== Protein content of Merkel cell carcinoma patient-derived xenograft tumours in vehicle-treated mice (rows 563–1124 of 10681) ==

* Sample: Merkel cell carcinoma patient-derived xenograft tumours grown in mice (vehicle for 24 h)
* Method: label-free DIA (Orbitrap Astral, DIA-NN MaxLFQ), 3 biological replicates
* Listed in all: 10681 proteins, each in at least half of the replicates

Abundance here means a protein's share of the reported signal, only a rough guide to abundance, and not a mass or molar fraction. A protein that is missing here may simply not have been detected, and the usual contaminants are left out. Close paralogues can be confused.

* HDHD2 [330 ppm]
* HNRNPF [330 ppm]
* SEC61B [330 ppm]
* HNRNPH3 [330 ppm]
* MSH6 [330 ppm]
* NUDC [320 ppm]
* HDAC2 [320 ppm]
* ADH5 [320 ppm]
* PRDX6 [320 ppm]
* RAB11B [320 ppm]
* CLTA [320 ppm]
* AK2 [320 ppm]
* TARS1 [320 ppm]
* COPB2 [320 ppm]
* DDX39A [320 ppm]
* EIF1AX [320 ppm]
* SERPINH1 [320 ppm]
* RPL36 [320 ppm]
* RPS24 [320 ppm]
* BGN [320 ppm]
* THRAP3 [320 ppm]
* LRRC47 [320 ppm]
* TOMM40 [320 ppm]
* PPP1CB [320 ppm]
* NDUFA9 [320 ppm]
* DYNC1H1 [320 ppm]
* CSRP2 [320 ppm]
* TMEM205 [320 ppm]
* PSMB4 [320 ppm]
* MSN [310 ppm]
* UBE2V2 [310 ppm]
* SF1 [310 ppm]
* SERPINC1 [310 ppm]
* SART3 [310 ppm]
* PSMA5 [310 ppm]
* ELOC [310 ppm]
* ACTN1 [310 ppm]
* SEPTIN2 [310 ppm]
* SAFB [310 ppm]
* PSME1 [310 ppm]
* MAGOH/MAGOHB [310 ppm]
* STT3A [310 ppm]
* MYDGF [310 ppm]
* AIMP2 [310 ppm]
* GART [310 ppm]
* TFAM [310 ppm]
* CSE1L [310 ppm]
* GGCT [310 ppm]
* SF3B2 [310 ppm]
* GSN [310 ppm]
* SNRPA1 [310 ppm]
* CTSZ [300 ppm]
* DDX42 [300 ppm]
* NUP50 [300 ppm]
* BPNT1 [300 ppm]
* SNU13 [300 ppm]
* TWF2 [300 ppm]
* BCL2L2 [300 ppm]
* ACADM [300 ppm]
* ELOB [300 ppm]
* ARCN1 [300 ppm]
* CAP1 [300 ppm]
* VARS1 [300 ppm]
* TMT1A [300 ppm]
* TECR [300 ppm]
* A2M [300 ppm]
* CPSF6 [300 ppm]
* RBBP4 [300 ppm]
* CTSD [300 ppm]
* NDUFB7 [300 ppm]
* NANS [300 ppm]
* SND1 [290 ppm]
* RPA1 [290 ppm]
* CHD4 [290 ppm]
* NCBP1 [290 ppm]
* PSMC1 [290 ppm]
* MYL6 [290 ppm]
* NUMA1 [290 ppm]
* PLEC [290 ppm]
* ATP5F1C [290 ppm]
* PSMB6 [290 ppm]
* PSMD1 [290 ppm]
* ALDH9A1 [290 ppm]
* PCMT1 [290 ppm]
* S100A6 [290 ppm]
* ENSA [290 ppm]
* MYL9 [290 ppm]
* SLC2A1 [290 ppm]
* TMX1 [290 ppm]
* DNAJA2 [280 ppm]
* ZRANB2 [280 ppm]
* PGM1 [280 ppm]
* USP5 [280 ppm]
* EIF4E [280 ppm]
* CAPZA1 [280 ppm]
* PIN1 [280 ppm]
* EPRS1 [280 ppm]
* AGPAT2 [280 ppm]
* ATP5ME [280 ppm]
* TASOR2 [280 ppm]
* HNRNPH2 [280 ppm]
* UQCRB [280 ppm]
* DDX46 [280 ppm]
* EIF2S1 [280 ppm]
* PSMB1 [280 ppm]
* SF3B6 [280 ppm]
* PDCD6IP [280 ppm]
* ATP5F1D [280 ppm]
* COX6B1 [280 ppm]
* FDPS [280 ppm]
* LGALS3 [280 ppm]
* COA3 [280 ppm]
* SF3A2 [280 ppm]
* RRM1 [280 ppm]
* PPT1 [280 ppm]
* LBR [270 ppm]
* NUCB1 [270 ppm]
* THUMPD1 [270 ppm]
* PNP [270 ppm]
* IMMT [270 ppm]
* PSMD11 [270 ppm]
* TUBG1 [270 ppm]
* ACAT1 [270 ppm]
* RELL1 [270 ppm]
* GNA13 [270 ppm]
* PGRMC1 [270 ppm]
* YBX1 [270 ppm]
* RAB8A [270 ppm]
* MCF2L [270 ppm]
* CALU [270 ppm]
* NDUFS6 [270 ppm]
* SPTAN1 [270 ppm]
* LIPA [270 ppm]
* NNT [270 ppm]
* TMED2 [270 ppm]
* NIPSNAP3A [270 ppm]
* DDOST [270 ppm]
* DDT [270 ppm]
* TCERG1 [270 ppm]
* NDUFA10 [270 ppm]
* PSME3 [260 ppm]
* CHGA [260 ppm]
* SF3B1 [260 ppm]
* PYCR1 [260 ppm]
* HADHB [260 ppm]
* UQCR10 [260 ppm]
* NEFL [260 ppm]
* RPIA [260 ppm]
* HBE1 [260 ppm]
* BPHL [260 ppm]
* H1-10 [260 ppm]
* PSMC3 [260 ppm]
* MAP1B [260 ppm]
* KDM1A [260 ppm]
* HMGN2 [260 ppm]
* PSMA3 [260 ppm]
* SMARCA5 [260 ppm]
* ERP44 [260 ppm]
* NDUFV1 [260 ppm]
* MYL12B/MYL12A [260 ppm]
* DDX23 [260 ppm]
* FKBP4 [260 ppm]
* CHMP1B [260 ppm]
* API5 [250 ppm]
* RECQL [250 ppm]
* CORO1A [250 ppm]
* GNAI2 [250 ppm]
* PRDX4 [250 ppm]
* PHF6 [250 ppm]
* RPA3 [250 ppm]
* IDH3B [250 ppm]
* ACTN2 [250 ppm]
* CSTB [250 ppm]
* ALMS1 [250 ppm]
* TLN1 [250 ppm]
* PCNP [250 ppm]
* RTCB [250 ppm]
* TOP2B [250 ppm]
* CMBL [250 ppm]
* XRN2 [250 ppm]
* HNRNPUL1 [250 ppm]
* HSD17B10 [250 ppm]
* AP1B1 [250 ppm]
* GFUS [250 ppm]
* SLC25A11 [250 ppm]
* GSS [250 ppm]
* SORD [250 ppm]
* MARS1 [250 ppm]
* RAB10 [250 ppm]
* CORO1C [250 ppm]
* MANF [250 ppm]
* TFG [250 ppm]
* TIMM13 [250 ppm]
* FAM50A [250 ppm]
* FARSB [250 ppm]
* ZNF326 [250 ppm]
* PSMB3 [250 ppm]
* SF3A3 [250 ppm]
* SF3B3 [250 ppm]
* IQGAP1 [250 ppm]
* ZC3HAV1L [250 ppm]
* SMARCC1 [250 ppm]
* TOP1 [240 ppm]
* UFL1 [240 ppm]
* TIAL1 [240 ppm]
* TMED10 [240 ppm]
* WBP11 [240 ppm]
* HMGCS1 [240 ppm]
* SAE1 [240 ppm]
* PSMC5 [240 ppm]
* NDUFA7 [240 ppm]
* SSBP1 [240 ppm]
* TPT1 [240 ppm]
* MTCH1 [240 ppm]
* PGD [240 ppm]
* EIF2B1 [240 ppm]
* OTUB1 [240 ppm]
* NDUFS2 [240 ppm]
* SLC25A22 [240 ppm]
* CD9 [240 ppm]
* PDIA4 [240 ppm]
* C3 [240 ppm]
* AHSA1 [240 ppm]
* NACA [240 ppm]
* IDH3A [240 ppm]
* CACNA2D2 [240 ppm]
* HDHD5 [240 ppm]
* ECHS1 [240 ppm]
* LAMP1 [240 ppm]
* PTPA [240 ppm]
* PFKL [240 ppm]
* OLA1 [240 ppm]
* APRT [240 ppm]
* VDAC3 [240 ppm]
* ATP5IF1 [240 ppm]
* NDUFA8 [240 ppm]
* AKR7A2 [240 ppm]
* SNRNP200 [240 ppm]
* EIF4A2 [240 ppm]
* MPC2 [240 ppm]
* MAP2K1 [240 ppm]
* RAB2B [230 ppm]
* DLST [230 ppm]
* EIF3K [230 ppm]
* FASTKD5 [230 ppm]
* UBTF [230 ppm]
* HPRT1 [230 ppm]
* SARS1 [230 ppm]
* PICALM [230 ppm]
* M6PR [230 ppm]
* ACIN1 [230 ppm]
* DNAJC8 [230 ppm]
* MT-ND4 [230 ppm]
* LONP1 [230 ppm]
* DNAJA1 [230 ppm]
* SSR1 [230 ppm]
* PLS3 [230 ppm]
* OCIAD2 [230 ppm]
* VTA1 [230 ppm]
* TAGLN3 [230 ppm]
* SEC31A [230 ppm]
* CRMP1 [230 ppm]
* ADAR [230 ppm]
* ECI1 [230 ppm]
* ADSS2 [230 ppm]
* SDHB [230 ppm]
* ARF4 [230 ppm]
* LUM [230 ppm]
* DNMT1 [230 ppm]
* UBE2K [230 ppm]
* BZW1 [230 ppm]
* FHL2 [230 ppm]
* FN1 [220 ppm]
* NOP58 [220 ppm]
* RPL38 [220 ppm]
* PDCD5 [220 ppm]
* GNAO1 [220 ppm]
* DYNC1LI1 [220 ppm]
* PGRMC2 [220 ppm]
* PSMD14 [220 ppm]
* TBCB [220 ppm]
* NDUFV2 [220 ppm]
* RSL1D1 [220 ppm]
* NDUFB4 [220 ppm]
* SLC25A1 [220 ppm]
* NDUFB6 [220 ppm]
* TPD52L2 [220 ppm]
* GPD2 [220 ppm]
* FBLL1 [220 ppm]
* MESD [220 ppm]
* EFHD2 [220 ppm]
* GMFB [220 ppm]
* WARS1 [220 ppm]
* ARPC4 [220 ppm]
* CDC37 [220 ppm]
* RTRAF [220 ppm]
* NUP214 [220 ppm]
* ARPC1A [220 ppm]
* EHMT1 [220 ppm]
* ATP6V1E1 [220 ppm]
* SUMO1 [220 ppm]
* DNM1 [220 ppm]
* XPO5 [220 ppm]
* ISOC1 [220 ppm]
* ANXA2 [220 ppm]
* SNRPF [220 ppm]
* COPA [220 ppm]
* SNX3 [210 ppm]
* SLC25A6 [210 ppm]
* TGFBRAP1 [210 ppm]
* GRB2 [210 ppm]
* EIF4G1 [210 ppm]
* CPSF7 [210 ppm]
* EIF2S2 [210 ppm]
* SRRM2 [210 ppm]
* COPZ1 [210 ppm]
* CNBP [210 ppm]
* NPEPPS [210 ppm]
* RAB7A [210 ppm]
* DKC1 [210 ppm]
* BCKDHA [210 ppm]
* PRMT1 [210 ppm]
* NOC3L [210 ppm]
* PSMC6 [210 ppm]
* PAPSS1 [210 ppm]
* SURF4 [210 ppm]
* CAPZB [210 ppm]
* ACP1 [210 ppm]
* GPHN [210 ppm]
* DNTTIP2 [210 ppm]
* SPTBN1 [210 ppm]
* TBL1XR1 [210 ppm]
* SMC1A [210 ppm]
* FABP3 [210 ppm]
* DUT [210 ppm]
* SLIRP [210 ppm]
* DACH1 [200 ppm]
* TOMM70 [200 ppm]
* CA3 [200 ppm]
* DPP3 [200 ppm]
* LSM6 [200 ppm]
* ATP6V0D1 [200 ppm]
* ENOPH1 [200 ppm]
* USP9X [200 ppm]
* PQBP1 [200 ppm]
* PPP5C [200 ppm]
* PSMC2 [200 ppm]
* IPO5 [200 ppm]
* VPS35 [200 ppm]
* MLEC [200 ppm]
* ISYNA1 [200 ppm]
* NUP93 [200 ppm]
* PRDX3 [200 ppm]
* NDUFB9 [200 ppm]
* TAGLN [200 ppm]
* NDUFB10 [200 ppm]
* NUP155 [200 ppm]
* COL14A1 [200 ppm]
* EIF3D [200 ppm]
* MYO1B [200 ppm]
* FOXK1 [200 ppm]
* GSPT1 [200 ppm]
* PTMA [200 ppm]
* LGALS3BP [200 ppm]
* CCAR1 [200 ppm]
* PSMD6 [200 ppm]
* CNP [200 ppm]
* RDX [200 ppm]
* AP2A1 [200 ppm]
* MYEF2 [200 ppm]
* SON [200 ppm]
* GLOD4 [200 ppm]
* RFC3 [200 ppm]
* NOLC1 [200 ppm]
* NAP1L1 [200 ppm]
* RAB5C [200 ppm]
* G6PD [200 ppm]
* CBX1 [200 ppm]
* GATD3 [200 ppm]
* SMCHD1 [200 ppm]
* SNRNP40 [200 ppm]
* USP14 [190 ppm]
* VAV2 [190 ppm]
* SEPTIN11 [190 ppm]
* PLG [190 ppm]
* CYB5A [190 ppm]
* PDXP [190 ppm]
* NFIX [190 ppm]
* SNRPE [190 ppm]
* GSTM2 [190 ppm]
* NDUFB3 [190 ppm]
* YY1 [190 ppm]
* ALDH6A1 [190 ppm]
* MRPL12 [190 ppm]
* PHF21A [190 ppm]
* CBX3 [190 ppm]
* VPS29 [190 ppm]
* DNAJB11 [190 ppm]
* RFC4 [190 ppm]
* PTK7 [190 ppm]
* LGALS1 [190 ppm]
* COX7A2 [190 ppm]
* CAD [190 ppm]
* LUC7L3 [190 ppm]
* FKBP8 [190 ppm]
* CCAR2 [190 ppm]
* PTPN11 [190 ppm]
* GOT1 [190 ppm]
* FBN1 [190 ppm]
* ARPC1B [190 ppm]
* CSDE1 [190 ppm]
* CAPZA2 [190 ppm]
* CTTN [190 ppm]
* ATIC [190 ppm]
* HSPH1 [190 ppm]
* ENY2 [190 ppm]
* CLPP [190 ppm]
* GET3 [190 ppm]
* CHCHD3 [190 ppm]
* PFDN2 [190 ppm]
* LAP3 [190 ppm]
* YARS1 [190 ppm]
* SRI [190 ppm]
* HADHA [190 ppm]
* GORASP2 [190 ppm]
* GDI1 [180 ppm]
* TPM4 [180 ppm]
* PFN2 [180 ppm]
* SEPTIN9 [180 ppm]
* WDR77 [180 ppm]
* TMED3 [180 ppm]
* PREP [180 ppm]
* STRAP [180 ppm]
* SBDS [180 ppm]
* PSAP [180 ppm]
* PAFAH1B2 [180 ppm]
* ATP5MJ [180 ppm]
* MTA2 [180 ppm]
* EIF3A [180 ppm]
* MTCH2 [180 ppm]
* NFIB [180 ppm]
* NAA15 [180 ppm]
* LSM8 [180 ppm]
* SCG3 [180 ppm]
* COL1A1 [180 ppm]
* PGLS [180 ppm]
* PITPNB [180 ppm]
* DYNC1I2 [180 ppm]
* SRRM1 [180 ppm]
* RBM39 [180 ppm]
* TLE5 [180 ppm]
* KIF2A [180 ppm]
* HUWE1 [180 ppm]
* ZMPSTE24 [180 ppm]
* CTBP1 [180 ppm]
* TCOF1 [180 ppm]
* CSNK2B [180 ppm]
* HSD17B12 [180 ppm]
* PMPCA [180 ppm]
* ARPC5 [180 ppm]
* STRBP [180 ppm]
* KARS1 [180 ppm]
* SMC3 [180 ppm]
* CENPV [180 ppm]
* ABCF1 [180 ppm]
* MRPL43 [180 ppm]
* NUTF2 [180 ppm]
* NUP133 [180 ppm]
* PPIH [180 ppm]
* PPA1 [180 ppm]
* TSEN34 [180 ppm]
* NUP210 [180 ppm]
* LMAN2 [180 ppm]
* CYRIB [180 ppm]
* BLMH [180 ppm]
* MTMR1 [180 ppm]
* PPP2CA [180 ppm]
* PPP4R3A [170 ppm]
* RAE1 [170 ppm]
* PRRC1 [170 ppm]
* HP [170 ppm]
* KIF4A [170 ppm]
* RBM4 [170 ppm]
* RAD23A [170 ppm]
* FGB [170 ppm]
* HMGA1 [170 ppm]
* PLBD2 [170 ppm]
* UBE2Z [170 ppm]
* WDR5 [170 ppm]
* PIN4 [170 ppm]
* MRE11 [170 ppm]
* RNH1 [170 ppm]
* GFM1 [170 ppm]
* FARSA [170 ppm]
* VPS13A [170 ppm]
* FKBP2 [170 ppm]
* EIF3G [170 ppm]
* DLD [170 ppm]
* SMU1 [170 ppm]
* ATP5MK [170 ppm]
* SMARCA4 [170 ppm]
* EPB41L3 [170 ppm]
* OPA1 [170 ppm]
* GPD1L [170 ppm]
* GBA1 [170 ppm]
* ADNP [170 ppm]
* SMS [170 ppm]
* ASF1B [170 ppm]
* UGGT1 [170 ppm]
* SMARCC2 [170 ppm]
* SOD2 [170 ppm]
* LCP1 [170 ppm]
* RARS1 [170 ppm]
* EXOSC4 [170 ppm]
* TPD52 [170 ppm]
* ZNF428 [170 ppm]
* ARPC2 [170 ppm]
* FAM98B [170 ppm]
* SKIC8 [170 ppm]
* U2SURP [170 ppm]
* PPME1 [170 ppm]
* COPG1 [170 ppm]
* TCEA1 [170 ppm]
* FDXR [170 ppm]
* GSTO1 [170 ppm]
* LASP1 [170 ppm]
* DCTPP1 [170 ppm]
* APMAP [170 ppm]
* XPO1 [170 ppm]
* GRHPR [170 ppm]
* PDXK [170 ppm]
* DGKZ [170 ppm]
* ENAH [160 ppm]
* GALK1 [160 ppm]
* LIMA1 [160 ppm]
* COL1A2 [160 ppm]
* SEC22B [160 ppm]
* PSMA2 [160 ppm]
* MRPL20 [160 ppm]
* LYPLA2 [160 ppm]
* NDUFA13 [160 ppm]
* SRSF11 [160 ppm]
* RFC2 [160 ppm]
* RABL6 [160 ppm]
* STAT1 [160 ppm]
* MPZ [160 ppm]
* UBR4 [160 ppm]
* RFC5 [160 ppm]
* SCP2 [160 ppm]
* STXBP1 [160 ppm]
* POLRMT [160 ppm]
* RAB6A [160 ppm]
* GPX4 [160 ppm]
* PDAP1 [160 ppm]
* PPIL1 [160 ppm]
* AP1G1 [160 ppm]
* PPP3R1 [160 ppm]
* RAMAC [160 ppm]
* BUD31 [160 ppm]
* AIDA [160 ppm]
* GPRIN1 [160 ppm]
* ARPP19 [160 ppm]